Sus scrofa ERGIC2 Endoplasmic reticulum-Golgi intermediate compartment protein

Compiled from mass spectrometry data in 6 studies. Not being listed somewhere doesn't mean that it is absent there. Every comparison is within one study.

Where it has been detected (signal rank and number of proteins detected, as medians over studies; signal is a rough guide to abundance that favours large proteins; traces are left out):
* endometrium  rank 1400 of 5100 (1 study)
* anterior pituitary cells  rank 2700 of 6400 (1 study)
* pancreas  rank 3100 of 6900 (1 study)
* pancreatic ductal organoids  rank 3700 of 8300 (1 study)
* left atrium  rank 3300 of 5200 (1 study)
* liver  rank 3700 of 5600 (1 study)